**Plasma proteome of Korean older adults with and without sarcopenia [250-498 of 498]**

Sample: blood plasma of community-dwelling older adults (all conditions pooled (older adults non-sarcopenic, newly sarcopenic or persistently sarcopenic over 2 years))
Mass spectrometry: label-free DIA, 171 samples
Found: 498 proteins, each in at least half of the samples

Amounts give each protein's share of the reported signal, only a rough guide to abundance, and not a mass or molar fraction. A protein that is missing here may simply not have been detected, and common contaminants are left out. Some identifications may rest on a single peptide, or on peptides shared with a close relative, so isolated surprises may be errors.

| Rank | Symbol | Protein name | Abundance (ppm) |
| --- | --- | --- | --- |
| 250 | ALDOA | Fructose-bisphosphate aldolase A | 6.2 |
| 251 | PROZ | Vitamin K-dependent protein Z | 6.1 |
| 252 | CAT | Catalase | 5.9 |
| 253 | CD44 | CD44 antigen | 5.9 |
| 254 | PLTP | Phospholipid transfer protein | 5.7 |
| 255 | HSPA5 | Endoplasmic reticulum chaperone BiP | 5.7 |
| 256 | CA1 | Carbonic anhydrase 1 | 5.7 |
| 257 | IGKV1D-16 | Immunoglobulin kappa variable 1D-16 | 5.5 |
| 258 | IGHV1-2 | Immunoglobulin heavy variable 1-2 | 5.5 |
| 259 | EGFR | Epidermal growth factor receptor | 5.5 |
| 260 | BCHE | Cholinesterase | 5.4 |
| 261 | POSTN | Periostin | 5.4 |
| 262 | DBH | Dopamine beta-hydroxylase | 5.3 |
| 263 | HSP90B1 | Endoplasmin | 5.2 |
| 264 | IGHV3-73 | Immunoglobulin heavy variable 3-73 | 5.1 |
| 265 | VASN | Vasorin | 4.9 |
| 266 | MBL2 | Mannose-binding protein C | 4.9 |
| 267 | IGLV1-51 | Immunoglobulin lambda variable 1-51 | 4.7 |
| 268 | SELL | L-selectin | 4.7 |
| 269 | IGLV3-10 | Immunoglobulin lambda variable 3-10 | 4.6 |
| 270 | PCOLCE | Procollagen C-endopeptidase enhancer 1 | 4.5 |
| 271 | F7 | Coagulation factor VII | 4.5 |
| 272 | PI16 | Peptidase inhibitor 16 | 4.4 |
| 273 | HBG2 | Hemoglobin subunit gamma-2 | 4.3 |
| 274 | IGLV3-27 | Immunoglobulin lambda variable 3-27 | 4.2 |
| 275 | PPIA | Peptidyl-prolyl cis-trans isomerase A | 4.1 |
| 276 | SPARCL1 | SPARC-like protein 1 | 4.1 |
| 277 | CDH13 | Cadherin-13 | 3.9 |
| 278 | TAGLN2 | Transgelin-2 | 3.9 |
| 279 | CHL1 | Neural cell adhesion molecule L1-like protein | 3.7 |
| 280 | MMP2 | 72 kDa type IV collagenase | 3.6 |
| 281 | NSUN7 | Putative methyltransferase NSUN7 | 3.6 |
| 282 | IGFBP2 | Insulin-like growth factor-binding protein 2 | 3.6 |
| 283 | IGLV1-36 | Immunoglobulin lambda variable 1-36 | 3.5 |
| 284 | ANG | Angiogenin | 3.5 |
| 285 | ADAMTS13 | A disintegrin and metalloproteinase with thrombospondin motifs 13 | 3.3 |
| 286 | ACE | Angiotensin-converting enzyme | 3.2 |
| 287 | CSF1R | Macrophage colony-stimulating factor 1 receptor | 3.1 |
| 288 | RARRES2 | Retinoic acid receptor responder protein 2 | 3.1 |
| 289 | GP1BA | Platelet glycoprotein Ib alpha chain | 3.1 |
| 290 | SSC5D | Soluble scavenger receptor cysteine-rich domain-containing protein SSC5D | 3.1 |
| 291 | ANPEP | Aminopeptidase N | 3 |
| 292 | TKT | Transketolase | 3 |
| 293 | MEGF8 | Multiple epidermal growth factor-like domains protein 8 | 2.9 |
| 294 | IGHV1-8 | Immunoglobulin heavy variable 1-8 | 2.9 |
| 295 | IGHV3-35 | Probable non-functional immunoglobulin heavy variable 3-35 | 2.8 |
| 296 | ENO1 | Alpha-enolase | 2.8 |
| 297 | MSN | Moesin | 2.8 |
| 298 | PCSK9 | Proprotein convertase subtilisin/kexin type 9 | 2.8 |
| 299 | PGK1 | Phosphoglycerate kinase 1 | 2.7 |
| 300 | PON3 | Serum paraoxonase/lactonase 3 | 2.7 |
| 301 | COL18A1 | Collagen alpha-1(XVIII) chain | 2.6 |
| 302 | CNTN1 | Contactin-1 | 2.6 |
| 303 | NRP1 | Neuropilin-1 | 2.6 |
| 304 | MINPP1 | Multiple inositol polyphosphate phosphatase 1 | 2.6 |
| 305 | PDIA3 | Protein disulfide-isomerase A3 | 2.5 |
| 306 | MCAM | Cell surface glycoprotein MUC18 | 2.5 |
| 307 | LDHB | L-lactate dehydrogenase B chain | 2.5 |
| 308 | BLVRB | Flavin reductase (NADPH) | 2.5 |
| 309 | FERMT3 | Fermitin family homolog 3 | 2.3 |
| 310 | COLEC11 | Collectin-11 | 2.3 |
| 311 | ZYX | Zyxin | 2.2 |
| 312 | PLXDC2 | Plexin domain-containing protein 2 | 2.2 |
| 313 | NOTCH3 | Neurogenic locus notch homolog protein 3 | 2.2 |
| 314 | IGFBP5 | Insulin-like growth factor-binding protein 5 | 2.2 |
| 315 | IGFBP6 | Insulin-like growth factor-binding protein 6 | 2.2 |
| 316 | IGHV1-45 | Immunoglobulin heavy variable 1-45 | 2.1 |
| 317 | CAMP | Cathelicidin antimicrobial peptide | 2.1 |
| 318 | YWHAZ | 14-3-3 protein zeta/delta | 2.1 |
| 319 | SOD3 | Extracellular superoxide dismutase [Cu-Zn] | 2.1 |
| 320 | WDR1 | WD repeat-containing protein 1 | 2.1 |
| 321 | PIGR | Polymeric immunoglobulin receptor | 2 |
| 322 | MMRN1 | Multimerin-1 | 2 |
| 323 | TPI1 | Triosephosphate isomerase | 1.9 |
| 324 | IGLV7-46 | Immunoglobulin lambda variable 7-46 | 1.9 |
| 325 | PCYOX1 | Prenylcysteine oxidase 1 | 1.9 |
| 326 | PTPRF | Receptor-type tyrosine-protein phosphatase F | 1.9 |
| 327 | PRDX6 | Peroxiredoxin-6 | 1.8 |
| 328 | SPP2 | Secreted phosphoprotein 24 | 1.8 |
| 329 | ARHGDIB | Rho GDP-dissociation inhibitor 2 | 1.8 |
| 330 | DPP4 | Dipeptidyl peptidase 4 | 1.8 |
| 331 | PLA2G7 | Platelet-activating factor acetylhydrolase | 1.8 |
| 332 | CTSD | Cathepsin D | 1.7 |
| 333 | GSTO1 | Glutathione S-transferase omega-1 | 1.7 |
| 334 | CLIC1 | Chloride intracellular channel protein 1 | 1.7 |
| 335 | CETP | Cholesteryl ester transfer protein | 1.7 |
| 336 | RNH1 | Ribonuclease inhibitor | 1.7 |
| 337 | AOC3 | Amine oxidase [copper-containing] 3 | 1.7 |
| 338 | CA2 | Carbonic anhydrase 2 | 1.6 |
| 339 | ENPP2 | Autotaxin | 1.6 |
| 340 | GLIPR2 | Golgi-associated plant pathogenesis-related protein 1 | 1.6 |
| 341 | FBN1 | Fibrillin-1 | 1.5 |
| 342 | PDLIM1 | PDZ and LIM domain protein 1 | 1.5 |
| 343 | LTBP1 | Latent-transforming growth factor beta-binding protein 1 | 1.5 |
| 344 | CRISP3 | Cysteine-rich secretory protein 3 | 1.5 |
| 345 | IGLV4-69 | Immunoglobulin lambda variable 4-69 | 1.5 |
| 346 | PGD | 6-phosphogluconate dehydrogenase, decarboxylating | 1.5 |
| 347 | PEPD | Xaa-Pro dipeptidase | 1.4 |
| 348 | CTBS | Di-N-acetylchitobiase | 1.4 |
| 349 | PTPRS | Receptor-type tyrosine-protein phosphatase S | 1.4 |
| 350 | GRN | Progranulin | 1.4 |
| 351 | PVR | Poliovirus receptor | 1.4 |
| 352 | PGAM1 | Phosphoglycerate mutase 1 | 1.4 |
| 353 | SPARC | SPARC | 1.4 |
| 354 | SERPINB1 | Leukocyte elastase inhibitor | 1.4 |
| 355 | HSPA1A/HSPA1B | Heat shock 70 kDa protein 1A | 1.4 |
| 356 | ITGB1 | Integrin beta-1 | 1.4 |
| 357 | ACTB | Actin, cytoplasmic 1 | 1.3 |
| 358 | GGH | Gamma-glutamyl hydrolase | 1.3 |
| 359 | LYVE1 | Lymphatic vessel endothelial hyaluronic acid receptor 1 | 1.3 |
| 360 | PEBP4 | Phosphatidylethanolamine-binding protein 4 | 1.2 |
| 361 | COL6A1 | Collagen alpha-1(VI) chain | 1.2 |
| 362 | FCN2 | Ficolin-2 | 1.2 |
| 363 | NCAM1 | Neural cell adhesion molecule 1 | 1.2 |
| 364 | IGFBP1 | Insulin-like growth factor-binding protein 1 | 1.2 |
| 365 | OLFM1 | Noelin | 1.2 |
| 366 | IGFBP7 | Insulin-like growth factor-binding protein 7 | 1.2 |
| 367 | BPGM | Bisphosphoglycerate mutase | 1.2 |
| 368 | GPI | Glucose-6-phosphate isomerase | 1.2 |
| 369 | ICOSLG | ICOS ligand | 1.2 |
| 370 | RNASE4 | Ribonuclease 4 | 1.2 |
| 371 | RNASE1 | Ribonuclease pancreatic | 1.2 |
| 372 | ICAM1 | Intercellular adhesion molecule 1 | 1.2 |
| 373 | PTPRJ | Receptor-type tyrosine-protein phosphatase eta | 1.2 |
| 374 | ADAMTSL4 | ADAMTS-like protein 4 | 1.1 |
| 375 | ANXA1 | Annexin A1 | 1.1 |
| 376 | ALDOB | Fructose-bisphosphate aldolase B | 1.1 |
| 377 | PROCR | Endothelial protein C receptor | 1.1 |
| 378 | CRP | C-reactive protein | 1.1 |
| 379 | PNP | Purine nucleoside phosphorylase | 1.1 |
| 380 | CD93 | Complement component C1q receptor | 1.1 |
| 381 | IGHV2-26 | Immunoglobulin heavy variable 2-26 | 1 |
| 382 | GSR | Glutathione reductase, mitochondrial | 1 |
| 383 | TPM4 | Tropomyosin alpha-4 chain | 1 |
| 384 | TALDO1 | Transaldolase | 1 |
| 385 | GSTP1 | Glutathione S-transferase P | 0.98 |
| 386 | BST1 | ADP-ribosyl cyclase/cyclic ADP-ribose hydrolase 2 | 0.97 |
| 387 | CAP1 | Adenylyl cyclase-associated protein 1 | 0.97 |
| 388 | NOTCH2 | Neurogenic locus notch homolog protein 2 | 0.97 |
| 389 | VIM | Vimentin | 0.95 |
| 390 | P4HB | Protein disulfide-isomerase | 0.93 |
| 391 | APOC4 | Apolipoprotein C-IV | 0.92 |
| 392 | NUCB1 | Nucleobindin-1 | 0.91 |
| 393 | GOT1 | Aspartate aminotransferase, cytoplasmic | 0.91 |
| 394 | RAP1BL/RAP1B | Ras-related protein Rap-1b-like protein | 0.87 |
| 395 | OAF | Out at first protein homolog | 0.87 |
| 396 | CORO1A | Coronin-1A | 0.87 |
| 397 | MGP | Matrix Gla protein | 0.84 |
| 398 | IGHV2-5 | Immunoglobulin heavy variable 2-5 | 0.83 |
| 399 | CFHR3 | Complement factor H-related protein 3 | 0.82 |
| 400 | DAG1 | Dystroglycan 1 | 0.82 |
| 401 | ISLR | Immunoglobulin superfamily containing leucine-rich repeat protein | 0.82 |
| 402 | ANXA3 | Annexin A3 | 0.82 |
| 403 | NRCAM | Neuronal cell adhesion molecule | 0.8 |
| 404 | ERAP2 | Endoplasmic reticulum aminopeptidase 2 | 0.79 |
| 405 | A0A0G2JRQ6 | Ig-like domain-containing protein | 0.79 |
| 406 | SH3BGRL3 | SH3 domain-binding glutamic acid-rich-like protein 3 | 0.79 |
| 407 | OMD | Osteomodulin | 0.78 |
| 408 | IGHV4OR15-8 | Immunoglobulin heavy variable 4/OR15-8 (non-functional) | 0.77 |
| 409 | IL1RAP | Interleukin-1 receptor accessory protein | 0.76 |
| 410 | BASP1 | Brain acid soluble protein 1 | 0.76 |
| 411 | RBBP9 | Serine hydrolase RBBP9 | 0.76 |
| 412 | APMAP | Adipocyte plasma membrane-associated protein | 0.75 |
| 413 | OGN | Mimecan | 0.75 |
| 414 | CDH1 | Cadherin-1 | 0.75 |
| 415 | VNN1 | Pantetheinase | 0.73 |
| 416 | SLPI | Antileukoproteinase | 0.72 |
| 417 | HLA-C | HLA class I histocompatibility antigen, C alpha chain | 0.7 |
| 418 | AXL | Tyrosine-protein kinase receptor UFO | 0.68 |
| 419 | MAP1A | Microtubule-associated protein 1A | 0.68 |
| 420 | IGF1 | Insulin-like growth factor 1 | 0.67 |
| 421 | TIMP2 | Metalloproteinase inhibitor 2 | 0.67 |
| 422 | SELENBP1 | Methanethiol oxidase | 0.66 |
| 423 | JUP | Junction plakoglobin | 0.65 |
| 424 | NME2 | Nucleoside diphosphate kinase B | 0.65 |
| 425 | S100A4 | Protein S100-A4 | 0.64 |
| 426 | ADAMTSL2 | ADAMTS-like protein 2 | 0.63 |
| 427 | ADIPOQ | Adiponectin | 0.61 |
| 428 | TIMP1 | Metalloproteinase inhibitor 1 | 0.58 |
| 429 | CHGA | Chromogranin-A | 0.57 |
| 430 | IGHV3-64D | Immunoglobulin heavy variable 3-64D | 0.57 |
| 431 | IGFBP4 | Insulin-like growth factor-binding protein 4 | 0.57 |
| 432 | AK1 | Adenylate kinase isoenzyme 1 | 0.55 |
| 433 | ILK | Scaffold protein ILK | 0.55 |
| 434 | CPQ | Carboxypeptidase Q | 0.55 |
| 435 | H1-5 | Histone H1.5 | 0.55 |
| 436 | PRAP1 | Proline-rich acidic protein 1 | 0.55 |
| 437 | SERPINA11 | Serpin A11 | 0.55 |
| 438 | IGLV5-45 | Immunoglobulin lambda variable 5-45 | 0.55 |
| 439 | REG1A | Lithostathine-1-alpha | 0.54 |
| 440 | SFTPB | Pulmonary surfactant-associated protein B | 0.54 |
| 441 | H1-3 | Histone H1.3 | 0.53 |
| 442 | CTSZ | Cathepsin Z | 0.53 |
| 443 | FGL1 | Fibrinogen-like protein 1 | 0.53 |
| 444 | ANTXR1 | Anthrax toxin receptor 1 | 0.52 |
| 445 | EEF1A1/EEF1A1P5 | Elongation factor 1-alpha 1 | 0.51 |
| 446 | ZNF263 | Zinc finger protein 263 | 0.45 |
| 447 | RAN | GTP-binding nuclear protein Ran | 0.44 |
| 448 | UBB | Ubiquitin B | 0.43 |
| 449 | CST6 | Cystatin-M | 0.42 |
| 450 | FKBP1A | Peptidyl-prolyl cis-trans isomerase FKBP1A | 0.42 |
| 451 | ITGA6 | Integrin alpha-6 | 0.42 |
| 452 | ADAMDEC1 | ADAM DEC1 | 0.42 |
| 453 | TRGJP | T cell receptor gamma joining P | 0.41 |
| 454 | WARS1 | Tryptophan--tRNA ligase, cytoplasmic | 0.4 |
| 455 | HEG1 | Protein HEG homolog 1 | 0.4 |
| 456 | MPO | Myeloperoxidase | 0.4 |
| 457 | HSP90AB1 | Heat shock protein HSP 90-beta | 0.39 |
| 458 | S100A11 | Protein S100-A11 | 0.38 |
| 459 | IGLV5-48 | Probable non-functional immunoglobulin lambda variable 5-48 | 0.34 |
| 460 | CD59 | CD59 glycoprotein | 0.33 |
| 461 | PLGLB1 | Plasminogen-like protein B | 0.32 |
| 462 | IGLV5-37 | Immunoglobulin lambda variable 5-37 | 0.31 |
| 463 | HMGB2 | High mobility group protein B2 | 0.3 |
| 464 | PODXL | Podocalyxin | 0.3 |
| 465 | BPIFB1 | BPI fold-containing family B member 1 | 0.29 |
| 466 | IGLV5-52 | Immunoglobulin lambda variable 5-52 | 0.29 |
| 467 | ACTC1/ACTA1 | Actin, alpha cardiac muscle 1 | 0.28 |
| 468 | COL15A1 | Collagen alpha-1(XV) chain | 0.28 |
| 469 | MYL6 | Myosin light polypeptide 6 | 0.28 |
| 470 | NDST1 | Bifunctional heparan sulfate N-deacetylase/N-sulfotransferase 1 | 0.28 |
| 471 | MARCO | Macrophage receptor MARCO | 0.28 |
| 472 | ADGRG6 | Adhesion G-protein coupled receptor G6 | 0.28 |
| 473 | IGLV4-3 | Immunoglobulin lambda variable 4-3 | 0.28 |
| 474 | CHIT1 | Chitotriosidase-1 | 0.27 |
| 475 | FBLN5 | Fibulin-5 | 0.27 |
| 476 | COL1A1 | Collagen alpha-1(I) chain | 0.26 |
| 477 | ITLN1 | Intelectin-1 | 0.26 |
| 478 | MMRN2 | Multimerin-2 | 0.26 |
| 479 | PCDH12 | Protocadherin-12 | 0.26 |
| 480 | ICAM2 | Intercellular adhesion molecule 2 | 0.26 |
| 481 | MIF | Macrophage migration inhibitory factor | 0.26 |
| 482 | ANGPTL6 | Angiopoietin-related protein 6 | 0.25 |
| 483 | CNTN3 | Contactin-3 | 0.25 |
| 484 | ICAM3 | Intercellular adhesion molecule 3 | 0.25 |
| 485 | IGLV2-11 | Immunoglobulin lambda variable 2-11 | 0.24 |
| 486 | LECT2 | Leukocyte cell-derived chemotaxin-2 | 0.21 |
| 487 | TREML1 | Trem-like transcript 1 protein | 0.18 |
| 488 | MADCAM1 | Mucosal addressin cell adhesion molecule 1 | 0.15 |
| 489 | IGHV3OR16-13 | Immunoglobulin heavy variable 3/OR16-13 (non-functional) | 0.15 |
| 490 | SLC9A2 | Sodium/hydrogen exchanger 2 | 0.14 |
| 491 | S100A6 | Protein S100-A6 | 0.14 |
| 492 | OSCAR | Osteoclast-associated immunoglobulin-like receptor | 0.13 |
| 493 | SCGB1A1 | Uteroglobin | 0.13 |
| 494 | CA6 | Carbonic anhydrase 6 | 0.13 |
| 495 | MT2A/MT1E/MT1G/… | Metallothionein-2 | 0.12 |
| 496 | SH3BGRL | Adapter SH3BGRL | 0.12 |
| 497 | DYNC1LI1 | Cytoplasmic dynein 1 light intermediate chain 1 | 0.11 |
| 498 | INHBC | Inhibin beta C chain | 0.096 |